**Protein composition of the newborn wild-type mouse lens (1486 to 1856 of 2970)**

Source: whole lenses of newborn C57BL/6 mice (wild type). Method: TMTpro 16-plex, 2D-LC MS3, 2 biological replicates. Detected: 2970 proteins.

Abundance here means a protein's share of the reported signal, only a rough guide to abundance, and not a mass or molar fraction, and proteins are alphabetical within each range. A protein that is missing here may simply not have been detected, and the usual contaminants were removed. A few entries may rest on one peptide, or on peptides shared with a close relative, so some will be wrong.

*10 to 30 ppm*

| Gene | Name |
| --- | --- |
| Aacs | Acetoacetyl-CoA synthetase |
| Abat | 4-aminobutyrate aminotransferase, mitochondrial |
| Abcf2 | ATP-binding cassette sub-family F member 2 |
| Abi2 | Abl interactor 2 |
| Acadsb | Short/branched chain specific acyl-CoA dehydrogenase, mitochondrial |
| Acadvl | Very long-chain specific acyl-CoA dehydrogenase, mitochondrial |
| Acsl3 | Fatty acid CoA ligase Acsl3 |
| Actr1b | Beta-centractin |
| Acyp2 | Acylphosphatase-2 |
| Aip | AH receptor-interacting protein |
| Akt1s1 | Proline-rich AKT1 substrate 1 |
| Alad | Delta-aminolevulinic acid dehydratase |
| Aldh16a1 | Aldehyde dehydrogenase family 16 member A1 |
| Aldh3a1 | Aldehyde dehydrogenase, dimeric NADP-preferring |
| Aldh4a1 | Delta-1-pyrroline-5-carboxylate dehydrogenase, mitochondrial |
| Ap3s1 | AP-3 complex subunit sigma-1 |
| Arfgap2 | ADP-ribosylation factor GTPase-activating protein 2 |
| Arhgap12 | Rho GTPase-activating protein 12 |
| Arl2bp | ADP-ribosylation factor-like protein 2-binding protein |
| Arl8b | ADP-ribosylation factor-like protein 8B |
| Arpc5l | Actin-related protein 2/3 complex subunit 5-like protein |
| Arpin | Arpin |
| As3mt | Arsenite methyltransferase |
| Asap1 | Arf-GAP with SH3 domain, ANK repeat and PH domain-containing protein 1 |
| Asph | Aspartyl/asparaginyl beta-hydroxylase |
| Atg3 | Ubiquitin-like-conjugating enzyme ATG3 |
| Atg4b | Cysteine protease ATG4B |
| Atp1b1 | Sodium/potassium-transporting ATPase subunit beta-1 |
| Atp5f1d | ATP synthase F(1) complex subunit delta, mitochondrial |
| Atp5mk | ATP synthase F(0) complex subunit k, mitochondrial |
| Atp6v0a1 | V-type proton ATPase 116 kDa subunit a 1 |
| Atp6v0c | V-type proton ATPase 16 kDa proteolipid subunit c |
| Atp6v1f | V-type proton ATPase subunit F |
| Atxn2 | Ataxin-2 |
| Bag1 | BAG family molecular chaperone regulator 1 |
| Bax | Apoptosis regulator BAX |
| Bcar1 | Breast cancer anti-estrogen resistance protein 1 |
| Bcar3 | Breast cancer anti-estrogen resistance protein 3 homolog |
| Bcl7a | B-cell CLL/lymphoma 7 protein family member A |
| Birc6 | Dual E2 ubiquitin-conjugating enzyme/E3 ubiquitin-protein ligase BIRC6 |
| Bmper | BMP-binding endothelial regulator protein |
| Bphl | Serine hydrolase BPHL |
| Calcoco1 | Calcium-binding and coiled-coil domain-containing protein 1 |
| Casp7 | Caspase-7 |
| Ccar1 | Cell division cycle and apoptosis regulator protein 1 |
| Ccdc47 | PAT complex subunit CCDC47 |
| Ccs | Copper chaperone for superoxide dismutase |
| Cd2ap | CD2-associated protein |
| Cdc5l | Cell division cycle 5-like protein |
| Cdk4 | Cyclin-dependent kinase 4 |
| Cfap20 | Cilia- and flagella-associated protein 20 |
| Cfap36 | Cilia- and flagella-associated protein 36 |
| Chmp2b | Charged multivesicular body protein 2b |
| Chmp5 | Charged multivesicular body protein 5 |
| Clasp2 | CLIP-associating protein 2 |
| Clpp | ATP-dependent Clp protease proteolytic subunit, mitochondrial |
| Clu | Clusterin |
| Col4a1 | Collagen alpha-1(IV) chain |
| Col4a2 | Collagen alpha-2(IV) chain |
| Comt | Catechol O-methyltransferase |
| Cops7a | COP9 signalosome complex subunit 7a |
| Cox6b1 | Cytochrome c oxidase subunit 6B1 |
| Cpne3 | Copine-3 |
| Cpped1 | Serine/threonine-protein phosphatase CPPED1 |
| Cpsf6 | Cleavage and polyadenylation specificity factor subunit 6 |
| Csnk1a1 | Casein kinase I isoform alpha |
| Ctnnbl1 | Beta-catenin-like protein 1 |
| Ctnnd1 | Catenin delta-1 |
| Ctnnd2 | Catenin delta-2 |
| Ctps2 | CTP synthase 2 |
| Cyfip1 | Cytoplasmic FMR1-interacting protein 1 |
| Cyp51a1 | Lanosterol 14-alpha demethylase |
| Dctn5 | Dynactin subunit 5 |
| Dcun1d1 | DCN1-like protein 1 |
| Ddah1 | N(G),N(G)-dimethylarginine dimethylaminohydrolase 1 |
| Ddi2 | Protein DDI1 homolog 2 |
| Ddx21 | Nucleolar RNA helicase 2 |
| Ddx23 | RNA helicase |
| Ddx46 | Probable ATP-dependent RNA helicase DDX46 |
| Denr | Density-regulated protein |
| Dera | Deoxyribose-phosphate aldolase |
| Dhx32 | Putative pre-mRNA-splicing factor ATP-dependent RNA helicase DHX32 |
| Dlst | Dihydrolipoyllysine-residue succinyltransferase component of 2-oxoglutarate dehydrogenase complex, mitochondrial |
| Dmtn | Dematin |
| Dnmbp | Dynamin-binding protein |
| Dpp9 | Dipeptidyl peptidase 9 |
| Dsp | Desmoplakin |
| Dync1i1 | Cytoplasmic dynein 1 intermediate chain 1 |
| Dynlrb1 | Dynein light chain roadblock-type 1 |
| Dynlt1 | Dynein light chain Tctex-type 1 |
| Echs1 | Enoyl-CoA hydratase, mitochondrial |
| Edc4 | Enhancer of mRNA-decapping protein 4 |
| Eea1 | Early endosome antigen 1 |
| Eef1e1 | Eukaryotic translation elongation factor 1 epsilon-1 |
| Eepd1 | Endonuclease/exonuclease/phosphatase family domain-containing protein 1 |
| Eif2b5 | Translation initiation factor eIF2B subunit epsilon |
| Eif6 | Eukaryotic translation initiation factor 6 |
| Elmo2 | Engulfment and cell motility protein 2 |
| Elp2 | Elongator complex protein 2 |
| Elp3 | Elongator complex protein 3 |
| Enah | Protein enabled homolog |
| Epdr1 | Mammalian ependymin-related protein 1 |
| Eps15 | Epidermal growth factor receptor substrate 15 |
| Eps15l1 | Epidermal growth factor receptor substrate 15-like 1 |
| Exoc7 | Exocyst complex component 7 |
| Fam107b | Protein FAM107B |
| Fam98b | Protein FAM98B |
| Fkbp8 | Peptidyl-prolyl cis-trans isomerase FKBP8 |
| Flad1 | FAD synthase |
| Flii | Protein flightless-1 homolog |
| Fmnl2 | Formin-like protein 2 |
| Fmr1 | Fragile X messenger ribonucleoprotein 1 |
| Fnta | Protein farnesyltransferase/geranylgeranyltransferase type-1 subunit alpha |
| Fsd1 | Fibronectin type III and SPRY domain-containing protein 1 |
| Fstl1 | Follistatin-related protein 1 |
| Gabarapl1 | Gamma-aminobutyric acid receptor-associated protein-like 1 |
| Gbe1 | 1,4-alpha-glucan-branching enzyme |
| Gga1 | ADP-ribosylation factor-binding protein GGA1 |
| Glmn | Glomulin |
| Gmds | GDP-mannose 4,6 dehydratase |
| Gnaq | Guanine nucleotide-binding protein G(q) subunit alpha |
| Gnpda2 | Glucosamine-6-phosphate deaminase 2 |
| Gpaa1 | GPI-anchor transamidase component GPAA1 |
| Gphn | Gephyrin |
| Grpel1 | GrpE protein homolog 1, mitochondrial |
| Gstm7 | Glutathione S-transferase Mu 7 |
| Gstz1 | Maleylacetoacetate isomerase |
| Hcfc1 | Host cell factor 1 |
| Hdac2 | Histone deacetylase 2 |
| Hibadh | 3-hydroxyisobutyrate dehydrogenase, mitochondrial |
| Hk1 | Hexokinase-1 |
| Hmbs | Porphobilinogen deaminase |
| Hmgn3 | High mobility group nucleosome-binding domain-containing protein 3 |
| Hmox2 | Heme oxygenase 2 |
| Hnrnph1 | Heterogeneous nuclear ribonucleoprotein H |
| Hnrnph2 | Heterogeneous nuclear ribonucleoprotein H2 |
| Hnrnph3 | Heterogeneous nuclear ribonucleoprotein H3 |
| Hnrnpll | Heterogeneous nuclear ribonucleoprotein L-like |
| Idh3b | Isocitrate dehydrogenase |
| Idh3g | Isocitrate dehydrogenase [NAD] subunit gamma 1, mitochondrial |
| Ipo11 | Importin-11 |
| Isyna1 | Inositol-3-phosphate synthase 1 |
| Itgav | Integrin alpha-V |
| Itpk1 | Inositol-tetrakisphosphate 1-kinase |
| Kif21a | Kinesin-like protein KIF21A |
| Kifbp | KIF-binding protein |
| Klc2 | Kinesin light chain 2 |
| Kras | GTPase KRas |
| Lamp2 | Lysosome-associated membrane glycoprotein 2 |
| Lbr | Delta(14)-sterol reductase LBR |
| Lnpk | Endoplasmic reticulum junction formation protein lunapark |
| Lonp1 | Lon protease homolog, mitochondrial |
| Lrrc40 | Leucine-rich repeat-containing protein 40 |
| Lsm8 | U6 snRNA-associated Sm-like protein LSm8 |
| Lss | Lanosterol synthase |
| Ltn1 | E3 ubiquitin-protein ligase listerin |
| Luc7l2 | Putative RNA-binding protein Luc7-like 2 |
| Lzic | Protein LZIC |
| Magt1 | Dolichyl-diphosphooligosaccharide--protein glycosyltransferase subunit MAGT1 |
| Map2k4 | Dual specificity mitogen-activated protein kinase kinase 4 |
| Mapre3 | Microtubule-associated protein RP/EB family member 3 |
| Mcm2 | DNA replication licensing factor MCM2 |
| Mcts2 | Malignant T-cell-amplified sequence 2 |
| Me2 | NAD-dependent malic enzyme, mitochondrial |
| Mecr | Enoyl-[acyl-carrier-protein] reductase, mitochondrial |
| Mia3 | Transport and Golgi organization protein 1 homolog |
| Minpp1 | Multiple inositol polyphosphate phosphatase 1 |
| Mocs3 | Adenylyltransferase and sulfurtransferase MOCS3 |
| Mpi | Mannose-6-phosphate isomerase |
| Mrpl12 | Large ribosomal subunit protein bL12m |
| Mrpl37 | Large ribosomal subunit protein mL37 |
| Msto1 | Protein misato homolog 1 |
| Mtch2 | Mitochondrial carrier homolog 2 |
| Mtmr7 | Phosphatidylinositol-3-phosphate phosphatase MTMR7 |
| Mybbp1a | Myb-binding protein 1A |
| Myo18a | Unconventional myosin-XVIIIa |
| Naa10 | N-alpha-acetyltransferase 10 |
| Naa25 | N-alpha-acetyltransferase 25, NatB auxiliary subunit |
| Naa40 | N-alpha-acetyltransferase 40 |
| Nae1 | NEDD8-activating enzyme E1 regulatory subunit |
| Nanp | N-acylneuraminate-9-phosphatase |
| Nbea | Neurobeachin |
| Ncln | BOS complex subunit NCLN |
| Ncstn | Nicastrin |
| Ndufa2 | NADH dehydrogenase [ubiquinone] 1 alpha subcomplex subunit 2 |
| Ndufa7 | NADH dehydrogenase [ubiquinone] 1 alpha subcomplex subunit 7 |
| Ndufb11 | NADH dehydrogenase [ubiquinone] 1 beta subcomplex subunit 11, mitochondrial |
| Ndufb9 | NADH dehydrogenase [ubiquinone] 1 beta subcomplex subunit 9 |
| Nf1 | Neurofibromin |
| Nhs | NHS actin remodeling regulator |
| Nmt2 | Glycylpeptide N-tetradecanoyltransferase 2 |
| Nolc1 | Nucleolar and coiled-body phosphoprotein 1 |
| Npc2 | NPC intracellular cholesterol transporter 2 |
| Npepl1 | Probable aminopeptidase NPEPL1 |
| Nrbp1 | Nuclear receptor-binding protein |
| Nt5c3b | 7-methylguanosine phosphate-specific 5'-nucleotidase |
| Nub1 | NEDD8 ultimate buster 1 |
| Nudt3 | Diphosphoinositol polyphosphate phosphohydrolase 1 |
| Nup155 | Nuclear pore complex protein Nup155 |
| Nup214 | Nuclear pore complex protein Nup214 |
| Ociad2 | OCIA domain-containing protein 2 |
| Ogfr | Opioid growth factor receptor |
| Osbp2 | Oxysterol-binding protein 2 |
| Otud7b | OTU domain-containing protein 7B |
| Pacs2 | Phosphofurin acidic cluster sorting protein 2 |
| Paip1 | Polyadenylate-binding protein-interacting protein 1 |
| Pbdc1 | Protein PBDC1 |
| Pdcd6 | Programmed cell death protein 6 |
| Pde6d | Retinal rod rhodopsin-sensitive cGMP 3',5'-cyclic phosphodiesterase subunit delta |
| Pdha1 | Pyruvate dehydrogenase E1 component subunit alpha, somatic form, mitochondrial |
| Pds5b | Sister chromatid cohesion protein PDS5 homolog B |
| Pef1 | Peflin |
| Pfdn1 | Prefoldin subunit 1 |
| Pgrmc2 | Membrane-associated progesterone receptor component 2 |
| Phf5a | PHD finger-like domain-containing protein 5A |
| Picalm | Phosphatidylinositol-binding clathrin assembly protein |
| Pigs | GPI-anchor transamidase component PIGS |
| Pkn1 | Serine/threonine-protein kinase N1 |
| Pkp2 | Plakophilin-2 |
| Plod1 | Procollagen-lysine,2-oxoglutarate 5-dioxygenase 1 |
| Plpbp | Pyridoxal phosphate homeostasis protein |
| Pmm2 | Phosphomannomutase 2 |
| Pmpcb | Mitochondrial-processing peptidase subunit beta |
| Pmvk | Phosphomevalonate kinase |
| Pofut1 | GDP-fucose protein O-fucosyltransferase 1 |
| Poglut1 | Protein O-glucosyltransferase 1 |
| Polr2g | DNA-directed RNA polymerase II subunit RPB7 |
| Ppat | Amidophosphoribosyltransferase |
| Ppig | Peptidyl-prolyl cis-trans isomerase G |
| Ppil1 | Peptidyl-prolyl cis-trans isomerase-like 1 |
| Ppm1g | Protein phosphatase 1G |
| Ppp2r5d | Serine/threonine-protein phosphatase 2A 56 kDa regulatory subunit |
| Ppp6r3 | Serine/threonine-protein phosphatase 6 regulatory subunit 3 |
| Praf2 | PRA1 family protein 2 |
| Prelid1 | PRELI domain-containing protein 1, mitochondrial |
| Prkab2 | 5'-AMP-activated protein kinase subunit beta-2 |
| Prkacb | cAMP-dependent protein kinase catalytic subunit beta |
| Prox1 | Prospero homeobox protein 1 |
| Prpf40a | Pre-mRNA-processing factor 40 homolog A |
| Prps1 | Ribose-phosphate pyrophosphokinase 1 |
| Prpsap1 | Phosphoribosyl pyrophosphate synthase-associated protein 1 |
| Prpsap2 | Phosphoribosyl pyrophosphate synthase-associated protein 2 |
| Prrc2c | Protein PRRC2C |
| Prune1 | Exopolyphosphatase PRUNE1 |
| Ptbp2 | Polypyrimidine tract-binding protein 2 |
| Ptgr2 | Prostaglandin reductase 2 |
| Ptma | Prothymosin alpha |
| Ptms | Parathymosin |
| Ptpn23 | Tyrosine-protein phosphatase non-receptor type 23 |
| Pxn | Paxillin |
| Rab21 | Ras-related protein Rab-21 |
| Rab3gap1 | Rab3 GTPase-activating protein catalytic subunit |
| Rab3gap2 | Rab3 GTPase-activating protein non-catalytic subunit |
| Rab5b | Ras-related protein Rab-5B |
| Rabggtb | Geranylgeranyl transferase type-2 subunit beta |
| Rad23a | UV excision repair protein RAD23 homolog A |
| Ranbp2 | E3 SUMO-protein ligase RanBP2 |
| Ranbp3 | Ran-binding protein 3 |
| Rbbp9 | Serine hydrolase RBBP9 |
| Rbm17 | Splicing factor 45 |
| Rbm8a | RNA-binding protein 8A |
| Rcn3 | Reticulocalbin-3 |
| Rdh14 | Retinol dehydrogenase 14 |
| Rer1 | Protein RER1 |
| Rnpep | Aminopeptidase B |
| RO60 | RNA-binding protein Ro60 |
| Rock1 | Rho-associated protein kinase 1 |
| Rock2 | Rho-associated protein kinase 2 |
| Rraga | Ras-related GTP-binding protein A |
| Rras | Ras-related protein R-Ras |
| Rras2 | Ras-related protein R-Ras2 |
| Rrm1 | Ribonucleoside-diphosphate reductase large subunit |
| Rsl1d1 | Ribosomal L1 domain-containing protein 1 |
| RtcA | RNA 3'-terminal phosphate cyclase |
| Rwdd1 | RWD domain-containing protein 1 |
| S100a11 | Protein S100-A11 |
| S100a6 | Protein S100-A6 |
| Saal1 | Protein SAAL1 |
| Safb | Scaffold attachment factor B1 |
| Scrn2 | Secernin-2 |
| Sdhc | Succinate dehydrogenase cytochrome b560 subunit, mitochondrial |
| Sec11a | Signal peptidase complex catalytic subunit SEC11A |
| Sec16a | Protein transport protein Sec16A |
| Sec24b | Sec24 related gene family, member B (S. cerevisiae) |
| Selenow | Selenoprotein W |
| Serpinb6 | Serpin B6 |
| Sesn3 | Sestrin-3 |
| Setd7 | Histone-lysine N-methyltransferase SETD7 |
| Sf1 | Splicing factor 1 |
| Sf3a2 | Splicing factor 3A subunit 2 |
| Sf3a3 | Splicing factor 3A subunit 3 |
| Sf3b6 | Splicing factor 3B subunit 6 |
| Sfr1 | Swi5-dependent recombination DNA repair protein 1 homolog |
| Sh3bgrl3 | SH3 domain-binding glutamic acid-rich-like protein 3 |
| Sirt2 | NAD-dependent protein deacetylase sirtuin-2 |
| Skt | Sickle tail protein |
| Slc16a1 | Monocarboxylate transporter 1 |
| Slc25a1 | Tricarboxylate transport protein, mitochondrial |
| Slc7a2 | Cationic amino acid transporter 2 |
| Smap | Small acidic protein |
| Smarca4 | SWI/SNF-related matrix-associated actin-dependent regulator of chromatin subfamily A member 4 |
| Smarca5 | SWI/SNF-related matrix-associated actin-dependent regulator of chromatin subfamily A member 5 |
| Smc2 | Structural maintenance of chromosomes protein 2 |
| Smpd2 | Sphingomyelin phosphodiesterase 2 |
| Smu1 | WD40 repeat-containing protein SMU1 |
| Snap91 | Clathrin coat assembly protein AP180 |
| Snrnp40 | U5 small nuclear ribonucleoprotein 40 kDa protein |
| Snrpa | U1 small nuclear ribonucleoprotein A |
| Snx12 | Sorting nexin-12 |
| Snx27 | Sorting nexin-27 |
| Sord | Sorbitol dehydrogenase |
| Sqor | Sulfide:quinone oxidoreductase, mitochondrial |
| Sra1 | Steroid receptor RNA activator 1 |
| Srprb | Signal recognition particle receptor subunit beta |
| Srsf10 | Serine/arginine-rich splicing factor 10 |
| Srsf2 | Serine/arginine-rich splicing factor 2 |
| Srsf7 | Serine/arginine-rich splicing factor 7 |
| Ssu72 | RNA polymerase II subunit A C-terminal domain phosphatase SSU72 |
| Stam | Signal transducing adapter molecule 1 |
| Stam2 | Signal transducing adapter molecule 2 |
| Stxbp1 | Syntaxin-binding protein 1 |
| Stxbp3 | Syntaxin-binding protein 3 |
| Supt16h | FACT complex subunit SPT16 |
| Tacc1 | Transforming acidic coiled-coil-containing protein 1 |
| Tacc2 | Transforming acidic coiled-coil-containing protein 2 |
| Tagln | Transgelin |
| Tbc1d17 | TBC1 domain family member 17 |
| Tbce | Tubulin-specific chaperone E |
| Tcof1 | Treacle protein |
| Thoc3 | THO complex subunit 3 |
| Thrap3 | Thyroid hormone receptor-associated protein 3 |
| Tial1 | Nucleolysin TIAR |
| Timm13 | Mitochondrial import inner membrane translocase subunit Tim13 |
| Timm44 | Mitochondrial import inner membrane translocase subunit TIM44 |
| Tm9sf2 | Transmembrane 9 superfamily member 2 |
| Tmem33 | Transmembrane protein 33 |
| Tmem47 | Transmembrane protein 47 |
| Tnpo3 | Transportin-3 |
| Tomm20 | Mitochondrial import receptor subunit TOM20 homolog |
| Tpd52l2 | Tumor protein D54 |
| Tpm2 | Tropomyosin beta chain |
| Tpm3 | Tropomyosin alpha-3 chain |
| Trex1 | Three-prime repair exonuclease 1 |
| Trim26 | Tripartite motif-containing protein 26 |
| Trip12 | E3 ubiquitin-protein ligase TRIP12 |
| Ttc1 | Tetratricopeptide repeat protein 1 |
| Ttc27 | Tetratricopeptide repeat protein 27 |
| Ube2d2 | Ubiquitin-conjugating enzyme E2 D2 |
| Ube2v2 | Ubiquitin-conjugating enzyme E2 variant 2 |
| Ubl5 | Ubiquitin-like protein 5 |
| Ubqln2 | Ubiquilin-2 |
| Ufm1 | Ubiquitin-fold modifier 1 |
| Upp1 | Uridine phosphorylase 1 |
| Urod | Uroporphyrinogen decarboxylase |
| Usp24 | Ubiquitin carboxyl-terminal hydrolase 24 |
| Vac14 | Protein VAC14 homolog |
| Vasp | Vasodilator-stimulated phosphoprotein |
| Vat1l | Synaptic vesicle membrane protein VAT-1 homolog-like |
| Vps26a | Vacuolar protein sorting-associated protein 26A |
| Vps28 | Vacuolar protein sorting-associated protein 28 homolog |
| Vps35l | VPS35 endosomal protein-sorting factor-like |
| Vps45 | Vacuolar protein sorting-associated protein 45 |
| Vta1 | Vacuolar protein sorting-associated protein VTA1 homolog |
| Washc2 | WASH complex subunit 2 |
| Washc4 | WASH complex subunit 4 |
| Wdr82 | WD repeat-containing protein 82 |
| Wipi1 | WD repeat domain phosphoinositide-interacting protein 1 |
| Xrcc6 | X-ray repair cross-complementing protein 6 |
| Yy1 | Transcriptional repressor protein YY1 |
| Znf185 | Zinc finger protein 185 |
| Znf207 | BUB3-interacting and GLEBS motif-containing protein ZNF207 |